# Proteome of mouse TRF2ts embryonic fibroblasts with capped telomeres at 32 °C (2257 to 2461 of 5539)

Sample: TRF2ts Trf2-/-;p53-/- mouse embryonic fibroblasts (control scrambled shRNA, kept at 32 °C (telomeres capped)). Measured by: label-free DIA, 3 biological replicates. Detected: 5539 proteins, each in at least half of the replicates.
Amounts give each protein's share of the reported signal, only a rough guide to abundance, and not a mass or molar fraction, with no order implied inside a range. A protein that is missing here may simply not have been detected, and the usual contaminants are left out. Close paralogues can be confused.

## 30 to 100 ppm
ATP-binding cassette sub-family D member 3 (Abcd3); BRISC complex subunit Abraxas 2 (Abraxas2); Short-chain specific acyl-CoA dehydrogenase, mitochondrial (Acads); Aminoacylase-1 (Acy1); ADP-dependent glucokinase (Adpgk); Protein argonaute-2 (Ago2); A-kinase anchor protein 9 (Akap9); Dolichyl-phosphate beta-glucosyltransferase (Alg5); AMP deaminase 2 (Ampd2); Anaphase-promoting complex subunit 1 (Anapc1); Anoctamin-6 (Ano6); Amyloid beta precursor protein binding family B member 2 (Apbb2); ADP-ribosylation factor 4 (Arf4/Arf5); ADP-ribosylation factor GTPase-activating protein 1 (Arfgap1); Arfaptin-1 (Arfip1); cAMP-regulated phosphoprotein 19 (Arpp19).
Ataxin-7-like protein 3B (Atxn7l3b); BRCA2 and CDKN1A-interacting protein (Bccip); B-cell CLL/lymphoma 7 protein family member C (Bcl7c); Protein bicaudal D homolog 2 (Bicd2); UPF0696 protein C11orf68 homolog (Bles03); Protein BRICK1 (Brk1); 18S rRNA (guanine-N(7))-methyltransferase (Bud23); Calmodulin-regulated spectrin-associated protein 2 (Camsap2); Histone-arginine methyltransferase CARM1 (Carm1); Coiled-coil domain-containing protein 12 (Ccdc12); Coiled-coil domain-containing protein 137 (Ccdc137); Coiled-coil domain-containing protein 86 (Ccdc86); Coiled-coil domain-containing protein 93 (Ccdc93); G2/mitotic-specific cyclin-B1 (Ccnb1); G1/S-specific cyclin-D1 (Ccnd1); Cadherin-2 (Cdh2).
Cyclin-dependent kinase 2-associated protein 1 (Cdk2ap1); Cilia- and flagella-associated protein 36 (Cfap36); Chromatin assembly factor 1 subunit B (Chaf1b); COX assembly mitochondrial protein 2 homolog (Cmc2); COP9 signalosome complex subunit 7a (Cops7a); Cleavage and polyadenylation specificity factor subunit 2 (Cpsf2); Cullin-1 (Cul1); Cullin-2 (Cul2); Cullin-3 (Cul3); Cullin-5 (Cul5); Leydig cell tumor 10 kDa protein homolog (D8Ertd738e); Triacylglycerol hydrolase DDHD2 (Ddhd2); ATP-dependent DNA helicase DDX31 (Ddx31); Probable ATP-dependent RNA helicase DDX49 (Ddx49); Deoxyhypusine synthase (Dhps); Dehydrogenase/reductase SDR family member 1 (Dhrs1).
ATP-dependent RNA helicase DHX33 (Dhx33); Protein diaphanous homolog 1 (Diaph1); DnaJ homolog subfamily B member 12 (Dnajb12); DnaJ homolog subfamily B member 4 (Dnajb4); 5-hydroxymethyl-dUMP N-hydrolase (Dnph1); Zinc finger protein ubi-d4 (Dpf2); Elongation factor-like GTPase 1 (Efl1); EH domain-containing protein 2 (Ehd2); EH domain-containing protein 4 (Ehd4); Alpha-endosulfine (Ensa); Erbin (Erbin); ERC protein 2 (Erc2/Erc1); DNA excision repair protein ERCC-6-like (Ercc6l); Erlin-1 (Erlin1); Electron transfer flavoprotein-ubiquinone oxidoreductase, mitochondrial (Etfdh); Fumarylacetoacetase (Fah).
Protein FAM136A (Fam136a); Protein FAM162A (Fam162a); Filamin A-interacting protein 1-like (Filip1l); Fos-related antigen 1 (Fosl1); Gem-associated protein 6 (Gemin6); ADP-ribosylation factor-binding protein GGA1 (Gga1); DNA replication complex GINS protein PSF1 (Gins1); PDZ domain-containing protein GIPC1 (Gipc1); ARF GTPase-activating protein GIT2 (Git2); Glyoxalase domain-containing protein 4 (Glod4); Golgin subfamily A member 2 (Golga2); GTP-binding protein 1 (Gtpbp1); Glycogen [starch] synthase, muscle (Gys1); Hydroxyacylglutathione hydrolase, mitochondrial (Hagh); Hepatoma-derived growth factor-related protein 3 (Hdgfl3); 17S U2 SnRNP complex component HTATSF1 (Htatsf1).
Serine protease HTRA2, mitochondrial (Htra2); Interleukin-6 receptor subunit beta (Il6st); Interleukin enhancer-binding factor 2 (Ilf2); Inosine-5'-monophosphate dehydrogenase 1 (Impdh1); Iron-sulfur cluster assembly enzyme ISCU (Iscu); Integral membrane protein 2C (Itm2c); Inositol 1,4,5-trisphosphate-gated calcium channel ITPR2 (Itpr2); Inositol 1,4,5-trisphosphate-gated calcium channel ITPR3 (Itpr3); Kinesin-like protein KIF2C (Kif2c); Histone-lysine N-methyltransferase 2A (Kmt2a); GTPase KRas (Kras); RNA polymerase-associated protein LEO1 (Leo1); U6 snRNA-associated Sm-like protein LSm3 (Lsm3); Dolichyl-diphosphooligosaccharide--protein glycosyltransferase subunit MAGT1 (Magt1); Microtubule-associated protein 1B (Map1b); Microtubule-associated protein 1 light chain 3 alpha (Map1lc3a).
Dual specificity mitogen-activated protein kinase kinase 3 (Map2k3); NADP-dependent malic enzyme (Me1); Enoyl-[acyl-carrier-protein] reductase, mitochondrial (Mecr); Mediator of RNA polymerase II transcription subunit 22 (Med22); Methyltransferase-like 26 (Mettl26); Protein MIX23 (Mix23); Myeloid leukemia factor 2 (Mlf2); Large ribosomal subunit protein uL1m (Mrpl1); Large ribosomal subunit protein uL13m (Mrpl13); Large ribosomal subunit protein bL17m (Mrpl17); Large ribosomal subunit protein bL27m (Mrpl27); Large ribosomal subunit protein mL53 (Mrpl53); Large ribosomal subunit protein mL62 (Mrpl58); Small ribosomal subunit protein mS40 (Mrps18b); Small ribosomal subunit protein mS23 (Mrps23); Metaxin-1 (Mtx1).
c-Myc-binding protein (Mycbp); Unconventional myosin-XVIIIa (Myo18a); Unconventional myosin-Va (Myo5a); Gamma-soluble NSF attachment protein (Napg); Next to BRCA1 gene 1 protein (Nbr1); NADH dehydrogenase [ubiquinone] 1 beta subcomplex subunit 9 (Ndufb9); Protein NEDD1 (Nedd1); Nuclear factor 1 C-type (Nfic); Cytosolic Fe-S cluster assembly factor NUBP1 (Nubp1); Cytosolic Fe-S cluster assembly factor NUBP2 (Nubp2); Nucleoporin p58/p45 (Nup58); Protein O-GlcNAcase (Oga); Oxysterol-binding protein-related protein 8 (Osbpl8); Esterase OVCA2 (Ovca2); Prolyl 4-hydroxylase subunit alpha-2 (P4ha2); RNA polymerase II-associated factor 1 homolog (Paf1).
PRKC apoptosis WT1 regulator protein (Pawr); PAX3- and PAX7-binding protein 1 (Paxbp1); Lymphokine-activated killer T-cell-originated protein kinase (Pbk); Programmed cell death protein 2 (Pdcd2); Sister chromatid cohesion protein PDS5 homolog A (Pds5a); Peroxisomal membrane protein PEX14 (Pex14); Histone lysine demethylase PHF8 (Phf8); Membrane-associated phosphatidylinositol transfer protein 1 (Pitpnm1); Serine/threonine-protein kinase N2 (Pkn2); 5'-3' exonuclease PLD3 (Pld3); Pleckstrin homology domain-containing family O member 2 (Plekho2); Plasminogen receptor (KT) (Plgrkt); Mitochondrial-processing peptidase subunit alpha (Pmpca); Bifunctional polynucleotide phosphatase/kinase (Pnkp); Pyridoxine-5'-phosphate oxidase (Pnpo); Peptidyl-prolyl cis-trans isomerase H (Ppih).
Serine/threonine-protein phosphatase 2A 55 kDa regulatory subunit B alpha isoform (Ppp2r2a); Serine/threonine-protein phosphatase 4 regulatory subunit 3B (Ppp4r3b); Serine/threonine-protein phosphatase 5 (Ppp5c); Protein regulator of cytokinesis 1 (Prc1); PRKR-interacting protein 1 (Prkrip1); Prolyl-tRNA synthetase associated domain-containing protein 1 (Prorsd1); PSME3-interacting protein (Psme3ip1); Proteasome activator complex subunit 4 (Psme4); Inactive tyrosine-protein kinase 7 (Ptk7); Periodic tryptophan protein 2 homolog (Pwp2); Paxillin (Pxn); Uncharacterized protein KIAA1143 homolog (Q8K039); Rab GTPase-binding effector protein 1 (Rabep1); RNA guanine-N7 methyltransferase activating subunit (Ramac); Ribosomal biogenesis factor (Rbis); RNA-binding motif, single-stranded-interacting protein 3 (Rbms3/Rbms1).
Riboflavin kinase (Rfk); Serine/threonine-protein kinase RIO2 (Riok2); E3 ubiquitin-protein ligase RNF114 (Rnf114); RING-box protein 2 (Rnf7); Ribonuclease P protein subunit p25-like protein (Rpp25l); Probable ribosome biogenesis protein RLP24 (Rsl24d1); Scaffold attachment factor B2 (Safb2); SR-related and CTD-associated factor 8 (Scaf8); Protein transport protein Sec61 subunit alpha isoform 1 (Sec61a1); Nucleoporin SEH1 (Seh1l); Septin-10 (Septin10); Serine/threonine-protein kinase SIK3 (Sik3); Structural maintenance of chromosomes protein 5 (Smc5); Structural maintenance of chromosomes flexible hinge domain-containing protein 1 (Smchd1); U1 small nuclear ribonucleoprotein C (Snrpc); Sorting nexin-9 (Snx9).
Son of sevenless homolog 1 (Sos1); Spermatogenesis-associated serine-rich protein 2 (Spats2); Serine palmitoyltransferase 1 (Sptlc1); Syntaxin-binding protein 1 (Stxbp1); SUN domain-containing protein 2 (Sun2); Synapse-associated protein 1 (Syap1); E3 ubiquitin-protein ligase synoviolin (Syvn1); Tuftelin-interacting protein 11 (Tfip11); Cytotoxic granule associated RNA binding protein TIA1 (Tia1); Mitochondrial import inner membrane translocase subunit Tim10 (Timm10); Transmembrane emp24 domain-containing protein 10 (Tmed10); E3 ubiquitin-protein ligase TRIM32 (Trim32); Cdc42-interacting protein 4 (Trip10); U5 small nuclear ribonucleoprotein TSSC4 (Tssc4); Tetratricopeptide repeat protein 9C (Ttc9c); Tubulin alpha-8 chain (Tuba8).
Twinfilin-2 (Twf2); Ubiquitin-like modifier-activating enzyme 6 (Uba6); E3 ubiquitin-protein ligase UBR4 (Ubr4); E3 ubiquitin-protein ligase UBR5 (Ubr5); Protein unc-45 homolog A (Unc45a); Ubiquitin carboxyl-terminal hydrolase 15 (Usp15); U3 small nucleolar RNA-associated protein 6 homolog (Utp6); Vacuolar protein sorting-associated protein 37B (Vps37b); Protein WWC2 (Wwc2); YTH domain-containing protein 1 (Ythdc1); YTH domain-containing family protein 3 (Ythdf3); Zinc finger C2HC domain-containing protein 1A (Zc2hc1a); Zinc finger CCCH-type antiviral protein 1 (Zc3hav1).